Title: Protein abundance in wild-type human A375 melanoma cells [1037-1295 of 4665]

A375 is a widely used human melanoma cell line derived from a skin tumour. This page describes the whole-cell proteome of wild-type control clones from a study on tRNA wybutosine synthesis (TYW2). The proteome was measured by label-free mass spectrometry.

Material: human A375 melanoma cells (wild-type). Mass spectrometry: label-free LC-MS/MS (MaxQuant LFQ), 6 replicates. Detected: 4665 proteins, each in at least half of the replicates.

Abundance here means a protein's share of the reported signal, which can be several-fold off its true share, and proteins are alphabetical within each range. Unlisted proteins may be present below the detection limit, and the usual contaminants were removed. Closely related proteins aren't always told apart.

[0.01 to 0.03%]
{"symbol": "ABCF1", "protein_id": "Q8NE71", "description": "ATP-binding cassette sub-family F member 1"}
{"symbol": "ABHD10", "protein_id": "Q9NUJ1", "description": "Palmitoyl-protein thioesterase ABHD10, mitochondrial"}
{"symbol": "ABRACL", "protein_id": "Q9P1F3", "description": "Costars family protein ABRACL"}
{"symbol": "ACADM", "protein_id": "P11310", "description": "Medium-chain specific acyl-CoA dehydrogenase, mitochondrial"}
{"symbol": "ACBD3", "protein_id": "Q9H3P7", "description": "Golgi resident protein GCP60"}
{"symbol": "ACIN1", "protein_id": "Q9UKV3", "description": "Apoptotic chromatin condensation inducer in the nucleus"}
{"symbol": "ACO2", "protein_id": "Q99798", "description": "Aconitate hydratase, mitochondrial"}
{"symbol": "ADI1", "protein_id": "Q9BV57", "description": "Acireductone dioxygenase"}
{"symbol": "AIMP2", "protein_id": "Q13155", "description": "Aminoacyl tRNA synthase complex-interacting multifunctional protein 2"}
{"symbol": "AKAP12", "protein_id": "Q02952", "description": "A-kinase anchor protein 12"}
{"symbol": "ANPEP", "protein_id": "P15144", "description": "Aminopeptidase N"}
{"symbol": "AP1G1", "protein_id": "O43747", "description": "AP-1 complex subunit gamma-1"}
{"symbol": "AP1M1", "protein_id": "Q9BXS5", "description": "AP-1 complex subunit mu-1"}
{"symbol": "AP2B1", "protein_id": "P63010", "description": "AP-2 complex subunit beta"}
{"symbol": "AP2M1", "protein_id": "Q96CW1", "description": "AP-2 complex subunit mu"}
{"symbol": "ARF6", "protein_id": "P62330", "description": "ADP-ribosylation factor 6"}
{"symbol": "ARHGEF2", "protein_id": "Q92974", "description": "Rho guanine nucleotide exchange factor 2"}
{"symbol": "ARL1", "protein_id": "P40616", "description": "ADP-ribosylation factor-like protein 1"}
{"symbol": "ARL6IP5", "protein_id": "O75915", "description": "PRA1 family protein 3"}
{"symbol": "ARL8B", "protein_id": "Q9NVJ2", "description": "ADP-ribosylation factor-like protein 8B"}
{"symbol": "ARPC3", "protein_id": "O15145", "description": "Actin-related protein 2/3 complex subunit 3"}
{"symbol": "ATOX1", "protein_id": "O00244", "description": "Copper transport protein ATOX1"}
{"symbol": "ATP5F1D", "protein_id": "P30049", "description": "ATP synthase F(1) complex subunit delta, mitochondrial"}
{"symbol": "BAX", "protein_id": "Q07812", "description": "Apoptosis regulator BAX"}
{"symbol": "BCLAF1", "protein_id": "Q9NYF8", "description": "Bcl-2-associated transcription factor 1"}
{"symbol": "BLVRA", "protein_id": "P53004", "description": "Biliverdin reductase A"}
{"symbol": "BZW1", "protein_id": "Q7L1Q6", "description": "eIF5-mimic protein 2"}
{"symbol": "CAPN1", "protein_id": "P07384", "description": "Calpain-1 catalytic subunit"}
{"symbol": "CARM1", "protein_id": "Q86X55", "description": "Histone-arginine methyltransferase CARM1"}
{"symbol": "CARS1", "protein_id": "P49589", "description": "Cysteine--tRNA ligase, cytoplasmic"}
{"symbol": "CAST", "protein_id": "P20810", "description": "Calpastatin"}
{"symbol": "CBX5", "protein_id": "P45973", "description": "Chromobox protein homolog 5"}
{"symbol": "CCAR2", "protein_id": "Q8N163", "description": "Cell cycle and apoptosis regulator protein 2"}
{"symbol": "CD81", "protein_id": "P60033", "description": "CD81 antigen"}
{"symbol": "CDC5L", "protein_id": "Q99459", "description": "Cell division cycle 5-like protein"}
{"symbol": "CDH2", "protein_id": "P19022", "description": "Cadherin-2"}
{"symbol": "CEBPZ", "protein_id": "Q03701", "description": "CCAAT/enhancer-binding protein zeta"}
{"symbol": "CHD4", "protein_id": "Q14839", "description": "Chromodomain-helicase-DNA-binding protein 4"}
{"symbol": "CHMP5", "protein_id": "Q9NZZ3", "description": "Charged multivesicular body protein 5"}
{"symbol": "CHTOP", "protein_id": "Q9Y3Y2", "description": "Chromatin target of PRMT1 protein"}
{"symbol": "CKAP5", "protein_id": "Q14008", "description": "Cytoskeleton-associated protein 5"}
{"symbol": "CLINT1", "protein_id": "Q14677", "description": "Clathrin interactor 1"}
{"symbol": "CLNS1A", "protein_id": "P54105", "description": "Methylosome subunit pICln"}
{"symbol": "CNBP", "protein_id": "P62633", "description": "CCHC-type zinc finger nucleic acid binding protein"}
{"symbol": "CNPY2", "protein_id": "Q9Y2B0", "description": "Protein canopy homolog 2"}
{"symbol": "COASY", "protein_id": "Q13057", "description": "Bifunctional coenzyme A synthase"}
{"symbol": "COPS2", "protein_id": "P61201", "description": "COP9 signalosome complex subunit 2"}
{"symbol": "COPS6", "protein_id": "Q7L5N1", "description": "COP9 signalosome complex subunit 6"}
{"symbol": "COX5A", "protein_id": "P20674", "description": "Cytochrome c oxidase subunit 5A, mitochondrial"}
{"symbol": "CPT2", "protein_id": "P23786", "description": "Carnitine O-palmitoyltransferase 2, mitochondrial"}
{"symbol": "CSPG4", "protein_id": "Q6UVK1", "description": "Chondroitin sulfate proteoglycan 4"}
{"symbol": "CT45A2/CT45A9/CT45A8/…", "protein_id": "Q5DJT8", "description": "Cancer/testis antigen family 45 member A2"}
{"symbol": "CTNNA1", "protein_id": "P35221", "description": "Catenin alpha-1"}
{"symbol": "CTSB", "protein_id": "P07858", "description": "Cathepsin B"}
{"symbol": "CUL1", "protein_id": "Q13616", "description": "Cullin-1"}
{"symbol": "CUL4B", "protein_id": "Q13620", "description": "Cullin-4B"}
{"symbol": "DAD1", "protein_id": "P61803", "description": "Dolichyl-diphosphooligosaccharide--protein glycosyltransferase subunit DAD1"}
{"symbol": "DARS2", "protein_id": "Q6PI48", "description": "Aspartate--tRNA ligase, mitochondrial"}
{"symbol": "DBI", "protein_id": "P07108", "description": "Acyl-CoA-binding protein"}
{"symbol": "DBNL", "protein_id": "Q9UJU6", "description": "Drebrin-like protein"}
{"symbol": "DCTN1", "protein_id": "Q14203", "description": "Dynactin subunit 1"}
{"symbol": "DCTN2", "protein_id": "Q13561", "description": "Dynactin subunit 2"}
{"symbol": "DDX18", "protein_id": "Q9NVP1", "description": "ATP-dependent RNA helicase DDX18"}
{"symbol": "DDX42", "protein_id": "Q86XP3", "description": "ATP-dependent RNA helicase DDX42"}
{"symbol": "DDX46", "protein_id": "Q7L014", "description": "Probable ATP-dependent RNA helicase DDX46"}
{"symbol": "DDX47", "protein_id": "Q9H0S4", "description": "Probable ATP-dependent RNA helicase DDX47"}
{"symbol": "DENR", "protein_id": "O43583", "description": "Density-regulated protein"}
{"symbol": "DIAPH1", "protein_id": "O60610", "description": "Protein diaphanous homolog 1"}
{"symbol": "DIS3", "protein_id": "Q9Y2L1", "description": "Exosome complex exonuclease RRP44"}
{"symbol": "DNAJC7", "protein_id": "Q99615", "description": "DnaJ homolog subfamily C member 7"}
{"symbol": "DNAJC9", "protein_id": "Q8WXX5", "description": "DnaJ homolog subfamily C member 9"}
{"symbol": "DYNC1I2", "protein_id": "Q13409", "description": "Cytoplasmic dynein 1 intermediate chain 2"}
{"symbol": "DYNC1LI1", "protein_id": "Q9Y6G9", "description": "Cytoplasmic dynein 1 light intermediate chain 1"}
{"symbol": "DYNLL1/DYNLL2", "protein_id": "P63167", "description": "Dynein light chain 1, cytoplasmic"}
{"symbol": "EBNA1BP2", "protein_id": "Q99848", "description": "Probable rRNA-processing protein EBP2"}
{"symbol": "EBP", "protein_id": "Q15125", "description": "3-beta-hydroxysteroid-Delta(8),Delta(7)-isomerase"}
{"symbol": "ECI1", "protein_id": "P42126", "description": "Enoyl-CoA delta isomerase 1, mitochondrial"}
{"symbol": "EFHD2", "protein_id": "Q96C19", "description": "EF-hand domain-containing protein D2"}
{"symbol": "EIF1", "protein_id": "P41567", "description": "Eukaryotic translation initiation factor 1"}
{"symbol": "EIF2A", "protein_id": "Q9BY44", "description": "Eukaryotic translation initiation factor 2A"}
{"symbol": "EIF2B1", "protein_id": "Q14232", "description": "Translation initiation factor eIF2B subunit alpha"}
{"symbol": "EMG1", "protein_id": "Q92979", "description": "Ribosomal RNA small subunit methyltransferase NEP1"}
{"symbol": "ERLIN2", "protein_id": "O94905", "description": "Erlin-2"}
{"symbol": "ERO1A", "protein_id": "Q96HE7", "description": "ERO1-like protein alpha"}
{"symbol": "EXOSC4", "protein_id": "Q9NPD3", "description": "Exosome complex component RRP41"}
{"symbol": "FAM3C", "protein_id": "Q92520", "description": "Protein FAM3C"}
{"symbol": "FAM50A", "protein_id": "Q14320", "description": "Protein FAM50A"}
{"symbol": "FKBP8", "protein_id": "Q14318", "description": "Peptidyl-prolyl cis-trans isomerase FKBP8"}
{"symbol": "FTH1", "protein_id": "P02794", "description": "Ferritin heavy chain"}
{"symbol": "GABARAPL2", "protein_id": "P60520", "description": "Gamma-aminobutyric acid receptor-associated protein-like 2"}
{"symbol": "GALE", "protein_id": "Q14376", "description": "UDP-glucose 4-epimerase"}
{"symbol": "GBE1", "protein_id": "Q04446", "description": "1,4-alpha-glucan-branching enzyme"}
{"symbol": "GNPDA1", "protein_id": "P46926", "description": "Glucosamine-6-phosphate deaminase 1"}
{"symbol": "GPRC5A", "protein_id": "Q8NFJ5", "description": "Retinoic acid-induced protein 3"}
{"symbol": "GRB2", "protein_id": "P62993", "description": "Growth factor receptor-bound protein 2"}
{"symbol": "GRPEL1", "protein_id": "Q9HAV7", "description": "GrpE protein homolog 1, mitochondrial"}
{"symbol": "GSS", "protein_id": "P48637", "description": "Glutathione synthetase"}
{"symbol": "GSTK1", "protein_id": "Q9Y2Q3", "description": "Glutathione S-transferase kappa 1"}
{"symbol": "GTF3C1", "protein_id": "Q12789", "description": "General transcription factor 3C polypeptide 1"}
{"symbol": "HADH", "protein_id": "Q16836", "description": "Hydroxyacyl-coenzyme A dehydrogenase, mitochondrial"}
{"symbol": "HAT1", "protein_id": "O14929", "description": "Histone acetyltransferase type B catalytic subunit"}
{"symbol": "HLA-A", "protein_id": "P04439", "description": "HLA class I histocompatibility antigen, A alpha chain"}
{"symbol": "HNRNPH2", "protein_id": "P55795", "description": "Heterogeneous nuclear ribonucleoprotein H2"}
{"symbol": "HUWE1", "protein_id": "Q7Z6Z7", "description": "E3 ubiquitin-protein ligase HUWE1"}
{"symbol": "IARS2", "protein_id": "Q9NSE4", "description": "Isoleucine--tRNA ligase, mitochondrial"}
{"symbol": "IDH3B", "protein_id": "O43837", "description": "Isocitrate dehydrogenase [NAD] subunit beta, mitochondrial"}
{"symbol": "IDH3G", "protein_id": "P51553", "description": "Isocitrate dehydrogenase [NAD] subunit gamma, mitochondrial"}
{"symbol": "IFI16", "protein_id": "Q16666", "description": "Gamma-interferon-inducible protein 16"}
{"symbol": "IL13RA2", "protein_id": "Q14627", "description": "Interleukin-13 receptor subunit alpha-2"}
{"symbol": "IMPA1", "protein_id": "P29218", "description": "Inositol monophosphatase 1"}
{"symbol": "IPO4", "protein_id": "Q8TEX9", "description": "Importin-4"}
{"symbol": "IQSEC1", "protein_id": "Q6DN90", "description": "IQ motif and SEC7 domain-containing protein 1"}
{"symbol": "ISYNA1", "protein_id": "Q9NPH2", "description": "Inositol-3-phosphate synthase 1"}
{"symbol": "ITPA", "protein_id": "Q9BY32", "description": "Inosine triphosphate pyrophosphatase"}
{"symbol": "JPT1", "protein_id": "Q9UK76", "description": "Jupiter microtubule associated homolog 1"}
{"symbol": "KIF23", "protein_id": "Q02241", "description": "Kinesin-like protein KIF23"}
{"symbol": "KPNA3", "protein_id": "O00505", "description": "Importin subunit alpha-4"}
{"symbol": "KYNU", "protein_id": "Q16719", "description": "Kynureninase"}
{"symbol": "LGALS3BP", "protein_id": "Q08380", "description": "Galectin-3-binding protein"}
{"symbol": "LSM2", "protein_id": "Q9Y333", "description": "U6 snRNA-associated Sm-like protein LSm2"}
{"symbol": "LSM4", "protein_id": "Q9Y4Z0", "description": "U6 snRNA-associated Sm-like protein LSm4"}
{"symbol": "LUC7L3", "protein_id": "O95232", "description": "Luc7-like protein 3"}
{"symbol": "MAP1B", "protein_id": "P46821", "description": "Microtubule-associated protein 1B"}
{"symbol": "MAP2K1", "protein_id": "Q02750", "description": "Dual specificity mitogen-activated protein kinase kinase 1"}
{"symbol": "MAPK1", "protein_id": "P28482", "description": "Mitogen-activated protein kinase 1"}
{"symbol": "MARCKSL1", "protein_id": "P49006", "description": "MARCKS-related protein"}
{"symbol": "MAT2B", "protein_id": "Q9NZL9", "description": "Methionine adenosyltransferase 2 subunit beta"}
{"symbol": "MBOAT7", "protein_id": "Q96N66", "description": "Membrane-bound acylglycerophosphatidylinositol O-acyltransferase MBOAT7"}
{"symbol": "MCAM", "protein_id": "P43121", "description": "Cell surface glycoprotein MUC18"}
{"symbol": "MMTAG2", "protein_id": "Q9BU76", "description": "Multiple myeloma tumor-associated protein 2"}
{"symbol": "MRI1", "protein_id": "Q9BV20", "description": "Methylthioribose-1-phosphate isomerase"}
{"symbol": "MRPL4", "protein_id": "Q9BYD3", "description": "Large ribosomal subunit protein uL4m"}
{"symbol": "MVP", "protein_id": "Q14764", "description": "Major vault protein"}
{"symbol": "MYL1/MYL3", "protein_id": "P05976", "description": "Myosin light chain 1/3, skeletal muscle isoform"}
{"symbol": "MYO9B", "protein_id": "Q13459", "description": "Unconventional myosin-IXb"}
{"symbol": "MYOF", "protein_id": "Q9NZM1", "description": "Myoferlin"}
{"symbol": "NAA50", "protein_id": "Q9GZZ1", "description": "N-alpha-acetyltransferase 50"}
{"symbol": "NAT10", "protein_id": "Q9H0A0", "description": "RNA cytidine acetyltransferase"}
{"symbol": "NCAPG", "protein_id": "Q9BPX3", "description": "Condensin complex subunit 3"}
{"symbol": "NDUFA10", "protein_id": "O95299", "description": "NADH dehydrogenase [ubiquinone] 1 alpha subcomplex subunit 10, mitochondrial"}
{"symbol": "NDUFA13", "protein_id": "Q9P0J0", "description": "NADH dehydrogenase [ubiquinone] 1 alpha subcomplex subunit 13"}
{"symbol": "NDUFS3", "protein_id": "O75489", "description": "NADH dehydrogenase [ubiquinone] iron-sulfur protein 3, mitochondrial"}
{"symbol": "NIP7", "protein_id": "Q9Y221", "description": "60S ribosome subunit biogenesis protein NIP7 homolog"}
{"symbol": "NNMT", "protein_id": "P40261", "description": "Nicotinamide N-methyltransferase"}
{"symbol": "NNT", "protein_id": "Q13423", "description": "NAD(P) transhydrogenase, mitochondrial"}
{"symbol": "NOC3L", "protein_id": "Q8WTT2", "description": "Nucleolar complex protein 3 homolog"}
{"symbol": "NOL9", "protein_id": "Q5SY16", "description": "Polynucleotide 5'-hydroxyl-kinase NOL9"}
{"symbol": "NUP133", "protein_id": "Q8WUM0", "description": "Nuclear pore complex protein Nup133"}
{"symbol": "NUP155", "protein_id": "O75694", "description": "Nuclear pore complex protein Nup155"}
{"symbol": "OGFR", "protein_id": "Q9NZT2", "description": "Opioid growth factor receptor"}
{"symbol": "OXCT1", "protein_id": "P55809", "description": "Succinyl-CoA:3-ketoacid coenzyme A transferase 1, mitochondrial"}
{"symbol": "OXSR1", "protein_id": "O95747", "description": "Serine/threonine-protein kinase OSR1"}
{"symbol": "PAFAH1B3", "protein_id": "Q15102", "description": "Platelet-activating factor acetylhydrolase IB subunit alpha1"}
{"symbol": "PAK2", "protein_id": "Q13177", "description": "Serine/threonine-protein kinase PAK 2"}
{"symbol": "PAPSS1", "protein_id": "O43252", "description": "Bifunctional 3'-phosphoadenosine 5'-phosphosulfate synthase 1"}
{"symbol": "PCID2", "protein_id": "Q5JVF3", "description": "PCI domain-containing protein 2"}
{"symbol": "PDCD4", "protein_id": "Q53EL6", "description": "Programmed cell death protein 4"}
{"symbol": "PDXK", "protein_id": "O00764", "description": "Pyridoxal kinase"}
{"symbol": "PFDN2", "protein_id": "Q9UHV9", "description": "Prefoldin subunit 2"}
{"symbol": "PFKL", "protein_id": "P17858", "description": "ATP-dependent 6-phosphofructokinase, liver type"}
{"symbol": "PGRMC1", "protein_id": "O00264", "description": "Membrane-associated progesterone receptor component 1"}
{"symbol": "PIN1", "protein_id": "Q13526", "description": "Peptidyl-prolyl cis-trans isomerase NIMA-interacting 1"}
{"symbol": "PITPNA", "protein_id": "Q00169", "description": "Phosphatidylinositol transfer protein alpha isoform"}
{"symbol": "PLOD3", "protein_id": "O60568", "description": "Multifunctional procollagen lysine hydroxylase and glycosyltransferase LH3"}
{"symbol": "POLR1C", "protein_id": "O15160", "description": "DNA-directed RNA polymerases I and III subunit RPAC1"}
{"symbol": "POLR2H", "protein_id": "P52434", "description": "DNA-directed RNA polymerases I, II, and III subunit RPABC3"}
{"symbol": "PPIH", "protein_id": "O43447", "description": "Peptidyl-prolyl cis-trans isomerase H"}
{"symbol": "PPP2R2A", "protein_id": "P63151", "description": "Serine/threonine-protein phosphatase 2A 55 kDa regulatory subunit B alpha isoform"}
{"symbol": "PRKACA", "protein_id": "P17612", "description": "cAMP-dependent protein kinase catalytic subunit alpha"}
{"symbol": "PRKCA", "protein_id": "P17252", "description": "Protein kinase C alpha type"}
{"symbol": "PRPF4", "protein_id": "O43172", "description": "U4/U6 small nuclear ribonucleoprotein Prp4"}
{"symbol": "PSMG1", "protein_id": "O95456", "description": "Proteasome assembly chaperone 1"}
{"symbol": "PTPN1", "protein_id": "P18031", "description": "Tyrosine-protein phosphatase non-receptor type 1"}
{"symbol": "PTPN11", "protein_id": "Q06124", "description": "Tyrosine-protein phosphatase non-receptor type 11"}
{"symbol": "PTRH2", "protein_id": "Q9Y3E5", "description": "Peptidyl-tRNA hydrolase 2, mitochondrial"}
{"symbol": "PURA", "protein_id": "Q00577", "description": "Transcriptional activator protein Pur-alpha"}
{"symbol": "PYCR2", "protein_id": "Q96C36", "description": "Pyrroline-5-carboxylate reductase 2"}
{"symbol": "QDPR", "protein_id": "P09417", "description": "Dihydropteridine reductase"}
{"symbol": "RALA", "protein_id": "P11233", "description": "Ras-related protein Ral-A"}
{"symbol": "RALB", "protein_id": "P11234", "description": "Ras-related protein Ral-B"}
{"symbol": "RANBP2", "protein_id": "P49792", "description": "E3 SUMO-protein ligase RanBP2"}
{"symbol": "RANBP3", "protein_id": "Q9H6Z4", "description": "Ran-binding protein 3"}
{"symbol": "RAVER1", "protein_id": "Q8IY67", "description": "Ribonucleoprotein PTB-binding 1"}
{"symbol": "RBM25", "protein_id": "P49756", "description": "RNA-binding protein 25"}
{"symbol": "RCN2", "protein_id": "Q14257", "description": "Reticulocalbin-2"}
{"symbol": "RDX", "protein_id": "P35241", "description": "Radixin"}
{"symbol": "RER1", "protein_id": "O15258", "description": "Protein RER1"}
{"symbol": "ROCK2", "protein_id": "O75116", "description": "Rho-associated protein kinase 2"}
{"symbol": "RPL7L1", "protein_id": "Q6DKI1", "description": "Ribosomal protein uL30-like"}
{"symbol": "RPRD1B", "protein_id": "Q9NQG5", "description": "Regulation of nuclear pre-mRNA domain-containing protein 1B"}
{"symbol": "RPS6KA3", "protein_id": "P51812", "description": "Ribosomal protein S6 kinase alpha-3"}
{"symbol": "RRBP1", "protein_id": "Q9P2E9", "description": "Ribosome-binding protein 1"}
{"symbol": "RRP12", "protein_id": "Q5JTH9", "description": "RRP12-like protein"}
{"symbol": "RRP1B", "protein_id": "Q14684", "description": "Ribosomal RNA processing protein 1 homolog B"}
{"symbol": "RRS1", "protein_id": "Q15050", "description": "Ribosome biogenesis regulatory protein homolog"}
{"symbol": "S100A11", "protein_id": "P31949", "description": "Protein S100-A11"}
{"symbol": "SAFB", "protein_id": "Q15424", "description": "Scaffold attachment factor B1"}
{"symbol": "SART1", "protein_id": "O43290", "description": "U4/U6.U5 tri-snRNP-associated protein 1"}
{"symbol": "SBDS", "protein_id": "Q9Y3A5", "description": "Ribosome maturation protein SBDS"}
{"symbol": "SCAMP2", "protein_id": "O15127", "description": "Secretory carrier-associated membrane protein 2"}
{"symbol": "SCAMP3", "protein_id": "O14828", "description": "Secretory carrier-associated membrane protein 3"}
{"symbol": "SDHB", "protein_id": "P21912", "description": "Succinate dehydrogenase [ubiquinone] iron-sulfur subunit, mitochondrial"}
{"symbol": "SEC61B", "protein_id": "P60468", "description": "Protein transport protein Sec61 subunit beta"}
{"symbol": "SF3B4", "protein_id": "Q15427", "description": "Splicing factor 3B subunit 4"}
{"symbol": "SH3GL1", "protein_id": "Q99961", "description": "Endophilin-A2"}
{"symbol": "SKP1", "protein_id": "P63208", "description": "S-phase kinase-associated protein 1"}
{"symbol": "SLC25A10", "protein_id": "Q9UBX3", "description": "Mitochondrial dicarboxylate carrier"}
{"symbol": "SLC25A13", "protein_id": "Q9UJS0", "description": "Electrogenic aspartate/glutamate antiporter SLC25A13, mitochondrial"}
{"symbol": "SLC25A24", "protein_id": "Q6NUK1", "description": "Mitochondrial adenyl nucleotide antiporter SLC25A24"}
{"symbol": "SLC26A2", "protein_id": "P50443", "description": "Sulfate transporter"}
{"symbol": "SLC2A1", "protein_id": "P11166", "description": "Solute carrier family 2, facilitated glucose transporter member 1"}
{"symbol": "SLC38A2", "protein_id": "Q96QD8", "description": "Sodium-coupled neutral amino acid symporter 2"}
{"symbol": "SNRPB2", "protein_id": "P08579", "description": "U2 small nuclear ribonucleoprotein B''"}
{"symbol": "SNX2", "protein_id": "O60749", "description": "Sorting nexin-2"}
{"symbol": "SOAT1", "protein_id": "P35610", "description": "Sterol O-acyltransferase 1"}
{"symbol": "SORD", "protein_id": "Q00796", "description": "Sorbitol dehydrogenase"}
{"symbol": "SOX10", "protein_id": "P56693", "description": "Transcription factor SOX-10"}
{"symbol": "SPCS1", "protein_id": "Q9Y6A9", "description": "Signal peptidase complex subunit 1"}
{"symbol": "SRI", "protein_id": "P30626", "description": "Sorcin"}
{"symbol": "SRP68", "protein_id": "Q9UHB9", "description": "Signal recognition particle subunit SRP68"}
{"symbol": "SRP9", "protein_id": "P49458", "description": "Signal recognition particle 9 kDa protein"}
{"symbol": "SRPRA", "protein_id": "P08240", "description": "Signal recognition particle receptor subunit alpha"}
{"symbol": "SRRM2", "protein_id": "Q9UQ35", "description": "Serine/arginine repetitive matrix protein 2"}
{"symbol": "SRSF10", "protein_id": "O75494", "description": "Serine/arginine-rich splicing factor 10"}
{"symbol": "SRSF11", "protein_id": "Q05519", "description": "Serine/arginine-rich splicing factor 11"}
{"symbol": "SRSF5", "protein_id": "Q13243", "description": "Serine/arginine-rich splicing factor 5"}
{"symbol": "STT3A", "protein_id": "P46977", "description": "Dolichyl-diphosphooligosaccharide--protein glycosyltransferase subunit STT3A"}
{"symbol": "STUB1", "protein_id": "Q9UNE7", "description": "E3 ubiquitin-protein ligase CHIP"}
{"symbol": "SUCLA2", "protein_id": "Q9P2R7", "description": "Succinate--CoA ligase [ADP-forming] subunit beta, mitochondrial"}
{"symbol": "TCEA1", "protein_id": "P23193", "description": "Transcription elongation factor A protein 1"}
{"symbol": "TCERG1", "protein_id": "O14776", "description": "Transcription elongation regulator 1"}
{"symbol": "TCOF1", "protein_id": "Q13428", "description": "Treacle protein"}
{"symbol": "TIPRL", "protein_id": "O75663", "description": "TIP41-like protein"}
{"symbol": "TMCO1", "protein_id": "Q9UM00", "description": "Calcium load-activated calcium channel"}
{"symbol": "TMED9", "protein_id": "Q9BVK6", "description": "Transmembrane emp24 domain-containing protein 9"}
{"symbol": "TMEM43", "protein_id": "Q9BTV4", "description": "Transmembrane protein 43"}
{"symbol": "TOP2A", "protein_id": "P11388", "description": "DNA topoisomerase 2-alpha"}
{"symbol": "TOP2B", "protein_id": "Q02880", "description": "DNA topoisomerase 2-beta"}
{"symbol": "TPR", "protein_id": "P12270", "description": "Nucleoprotein TPR"}
{"symbol": "TRIP13", "protein_id": "Q15645", "description": "Pachytene checkpoint protein 2 homolog"}
{"symbol": "TRNT1", "protein_id": "Q96Q11", "description": "CCA tRNA nucleotidyltransferase 1, mitochondrial"}
{"symbol": "TTN", "protein_id": "Q8WZ42", "description": "Titin"}
{"symbol": "TWF1", "protein_id": "Q12792", "description": "Twinfilin-1"}
{"symbol": "TXNL1", "protein_id": "O43396", "description": "Thioredoxin-like protein 1"}
{"symbol": "UBA3", "protein_id": "Q8TBC4", "description": "NEDD8-activating enzyme E1 catalytic subunit"}
{"symbol": "UBE2I", "protein_id": "P63279", "description": "SUMO-conjugating enzyme UBC9"}
{"symbol": "UBXN1", "protein_id": "Q04323", "description": "UBX domain-containing protein 1"}
{"symbol": "UCHL5", "protein_id": "Q9Y5K5", "description": "Ubiquitin carboxyl-terminal hydrolase isozyme L5"}
{"symbol": "UGP2", "protein_id": "Q16851", "description": "UTP--glucose-1-phosphate uridylyltransferase"}
{"symbol": "UROD", "protein_id": "P06132", "description": "Uroporphyrinogen decarboxylase"}
{"symbol": "USO1", "protein_id": "O60763", "description": "General vesicular transport factor p115"}
{"symbol": "USP7", "protein_id": "Q93009", "description": "Ubiquitin carboxyl-terminal hydrolase 7"}
{"symbol": "VAPB", "protein_id": "O95292", "description": "Vesicle-associated membrane protein-associated protein B/C"}
{"symbol": "WDR12", "protein_id": "Q9GZL7", "description": "Ribosome biogenesis protein WDR12"}
{"symbol": "WDR36", "protein_id": "Q8NI36", "description": "WD repeat-containing protein 36"}
{"symbol": "XPNPEP1", "protein_id": "Q9NQW7", "description": "Xaa-Pro aminopeptidase 1"}
{"symbol": "XPOT", "protein_id": "O43592", "description": "Exportin-T"}
{"symbol": "ZNF207", "protein_id": "O43670", "description": "BUB3-interacting and GLEBS motif-containing protein ZNF207"}
{"symbol": "ZNF326", "protein_id": "Q5BKZ1", "description": "DBIRD complex subunit ZNF326"}